Proteins in formalin-fixed human melanocytic naevus and head and neck cutaneous melanoma tissue

Archival formalin-fixed, paraffin-embedded skin lesions were analysed by label-free mass spectrometry. Most were early-stage (AJCC stage I/II) cutaneous melanomas of the head and neck, and one was a pool of benign melanocytic naevi from people without melanoma. The profile combines all of these samples, so it describes lesional skin tissue in general rather than melanoma alone.

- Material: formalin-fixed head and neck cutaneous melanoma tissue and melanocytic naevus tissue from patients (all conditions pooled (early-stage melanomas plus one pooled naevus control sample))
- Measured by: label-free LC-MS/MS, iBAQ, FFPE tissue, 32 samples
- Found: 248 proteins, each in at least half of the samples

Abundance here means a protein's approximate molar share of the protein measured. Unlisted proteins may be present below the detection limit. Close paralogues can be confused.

1. H2AC14/H2AC12/H2AJ/…; 26%
2. H4C1; 16%
3. HBB; 13%
4. H2BC14/H2BC15/H2BC9/…; 9.4%
5. HBA1; 9.1%
6. H3-3A/H3-4/H3C1; 4.1%
7. ACTG1; 3.9%
8. VIM; 2.1%
9. ALB; 1.6%
10. HSPB1; 1%
11. UBA52/RPS27A; 0.78%
12. ANXA5; 0.48%
13. S100A9; 0.47%
14. KRT5; 0.47%
15. LGALS7; 0.43%
16. PPIA; 0.42%
17. TUBA1B; 0.4%
18. APCS; 0.36%
19. TUBB; 0.34%
20. GAPDH; 0.33%
21. S100A8; 0.3%
22. YWHAZ; 0.28%
23. EEF1A1P5/EEF1A1/EEF1A2; 0.27%
24. KRT14; 0.27%
25. IGKC; 0.22%
26. H1-2; 0.22%
27. PFN1; 0.21%
28. LGALS3; 0.21%
29. KRT1; 0.21%
30. RPS20; 0.2%
31. CTSG; 0.2%
32. S100A7; 0.19%
33. KRT10; 0.18%
34. CALM1; 0.16%
35. CALML5; 0.16%
36. RPS16; 0.16%
37. TPSAB1/TPSB2; 0.15%
38. FAU; 0.14%
39. ENO1; 0.14%
40. PRDX2; 0.14%
41. MT-CO2; 0.14%
42. LUM; 0.13%
43. ATP5F1A; 0.12%
44. RPS28; 0.12%
45. CFL1; 0.1%
46. RPLP2; 0.099%
47. FABP5; 0.098%
48. CPA3; 0.098%
49. FTL; 0.097%
50. ATP5F1B; 0.095%
51. MIF; 0.094%
52. PKM; 0.091%
53. COL6A3; 0.091%
54. ACTC1; 0.08%
55. PGK1; 0.076%
56. ARPC4; 0.072%
57. RPS18; 0.069%
58. LDHA; 0.067%
59. HSPA8; 0.066%
60. PRDX1; 0.065%
61. S100A4; 0.06%
62. HSP90AA1; 0.059%
63. RPS25; 0.058%
64. RPS9; 0.057%
65. COL6A1; 0.056%
66. LGALS1; 0.055%
67. ANXA2/ANXA2P2; 0.052%
68. TPI1; 0.051%
69. RPS10; 0.049%
70. VAT1; 0.048%
71. PHB1; 0.047%
72. MYL6; 0.046%
73. RPL7; 0.043%
74. CTSD; 0.041%
75. MSN; 0.04%
76. RPSA; 0.039%
77. ANXA1; 0.037%
78. HNRNPD; 0.036%
79. CLIC1; 0.036%
80. CAPZA2; 0.035%
81. TAGLN2; 0.034%
82. KRT6C; 0.034%
83. HSPE1; 0.034%
84. PGAM1/PGAM2/PGAM4; 0.034%
85. MDH2; 0.033%
86. GSTP1; 0.033%
87. RPS13; 0.033%
88. RPL11; 0.032%
89. HNRNPK; 0.031%
90. GPNMB; 0.03%
91. CRYAB; 0.03%
92. RPL13; 0.029%
93. EIF4A1/EIF4A2; 0.029%
94. H2AZ2/H2AZ1; 0.029%
95. SERPINA1; 0.029%
96. CD44; 0.028%
97. RPL31; 0.027%
98. RPL24; 0.027%
99. PMEL; 0.026%
100. RPS7; 0.026%
101. RPS3; 0.025%
102. TXN; 0.025%
103. CSTB; 0.024%
104. RPL18; 0.023%
105. RPL22; 0.023%
106. ATP5MF; 0.023%
107. MACROH2A1; 0.021%
108. RPS15A; 0.02%
109. TPP1; 0.02%
110. SNRPE; 0.019%
111. SNRPD3; 0.019%
112. APOA1; 0.019%
113. RPL4; 0.018%
114. HNRNPC; 0.017%
115. HSPA1B/HSPA1A; 0.017%
116. LAMP2; 0.017%
117. IGHG1; 0.016%
118. RPS23; 0.016%
119. RPL8; 0.015%
120. RPS19; 0.015%
121. RPS26/RPS26P11; 0.015%
122. SNRPB/SNRPN; 0.014%
123. SLC25A5; 0.013%
124. CUTA; 0.013%
125. TKT; 0.013%
126. LCP1; 0.013%
127. ARF1/ARF3; 0.013%
128. OGN; 0.013%
129. HNRNPA2B1; 0.013%
130. RPL6; 0.012%
131. RPL38; 0.012%
132. PRELP; 0.012%
133. DDX39A/DDX39B; 0.012%
134. APRT; 0.012%
135. RPS2; 0.011%
136. HSP90AB1; 0.011%
137. GSN; 0.011%
138. RAB7A; 0.011%
139. RPS8; 0.011%
140. RPL27; 0.01%
141. LYZ; 0.01%
142. HBD; 0.01%
143. PPIB; 0.01%
144. PAFAH1B2; 0.0097%
145. KRT16; 0.0097%
146. EEF2; 0.0095%
147. PCBP1; 0.0094%
148. PEBP1; 0.0092%
149. HPX; 0.0092%
150. PDIA6; 0.0091%
151. RPL23A; 0.009%
152. DCN; 0.0089%
153. WARS1; 0.0089%
154. PRDX5; 0.0088%
155. TPM3; 0.0086%
156. CALML3; 0.0086%
157. DDT; 0.0085%
158. COL6A2; 0.0085%
159. PRDX6; 0.0085%
160. KRT2; 0.0083%
161. SERPINA3; 0.0082%
162. TUBB4B; 0.0081%
163. NPM1; 0.0077%
164. TYMP; 0.0076%
165. GDI2; 0.0076%
166. ARPC3; 0.0075%
167. PDIA3; 0.0074%
168. LMNA; 0.0074%
169. KRT9; 0.0072%
170. ALDOA; 0.0071%
171. HP/HPR; 0.007%
172. VTN; 0.007%
173. PHB2; 0.0069%
174. VDAC1; 0.0068%
175. RPL12; 0.0066%
176. ATP5PO; 0.0062%
177. HNRNPM; 0.0062%
178. SET/SETSIP; 0.0062%
179. RPS5; 0.0059%
180. RPLP0/RPLP0P6; 0.0057%
181. RACK1; 0.0057%
182. PGRMC2; 0.0057%
183. CORO1A; 0.0055%
184. RAB1B/RAB1A/RAB1C; 0.0055%
185. CYB5R3; 0.0053%
186. MYL12A/MYL12B; 0.0052%
187. DPYSL2; 0.005%
188. EEF1G; 0.0049%
189. CS; 0.0049%
190. PCBP2; 0.0048%
191. GPI; 0.0048%
192. COL1A2; 0.0047%
193. RPL3; 0.0046%
194. P4HB; 0.0046%
195. LGALS3BP; 0.0046%
196. MDH1; 0.0045%
197. KRT6B; 0.0044%
198. RPL10A; 0.0043%
199. PTBP1; 0.0042%
200. RPL7A; 0.004%
201. HSPA5; 0.0039%
202. ACTN1; 0.0039%
203. PRDX3; 0.0038%
204. RBM3; 0.0038%
205. LAP3; 0.0037%
206. RPS4X; 0.0037%
207. IGLL5/IGLC1/IGLC6/…; 0.0036%
208. CNDP2; 0.0036%
209. IDH1; 0.0034%
210. PHGDH; 0.0033%
211. HSPD1; 0.0031%
212. CCT2; 0.0031%
213. CAP1; 0.0031%
214. ATP5F1C; 0.003%
215. CANX; 0.003%
216. UBA1; 0.0028%
217. TALDO1; 0.0028%
218. HNRNPH1; 0.0027%
219. RAN; 0.0026%
220. EEF1D; 0.0025%
221. KRT17; 0.0025%
222. VCP; 0.0024%
223. FASN; 0.0024%
224. F13A1; 0.0023%
225. ILF2; 0.0022%
226. SYNCRIP; 0.0022%
227. CAPG; 0.0021%
228. SOD2; 0.0021%
229. HSP90B1; 0.0021%
230. GANAB; 0.0019%
231. PABPN1/BCL2L2; 0.0016%
232. PYGB; 0.0016%
233. HSPA9; 0.0015%
234. TGFBI; 0.0014%
235. CLTC; 0.0014%
236. TUFM; 0.0014%
237. HNRNPR; 0.0014%
238. ANXA6; 0.0014%
239. MYH9; 0.0013%
240. SFPQ; 0.0012%
241. RPN1; 0.0011%
242. HADHA; 0.00086%
243. FGA; 0.00085%
244. FLNA; 0.00061%
245. TF; 0.0005%
246. KPNB1; 0.00044%
247. POSTN; 0.00039%
248. PLEC; 0.00029%

Histones lead the list, which is common for formalin-fixed tissue extracts. Blood proteins such as haemoglobin, albumin and serum amyloid P-component rank high, and epidermal proteins such as keratins 1, 5, 10 and 14 and galectin-7 are also prominent, so the samples include overlying epidermis and blood as well as tumour or naevus cells. Mast cell proteases (tryptase, carboxypeptidase A3 and cathepsin G) and the neutrophil proteins S100-A8 and S100-A9 point to infiltrating immune cells.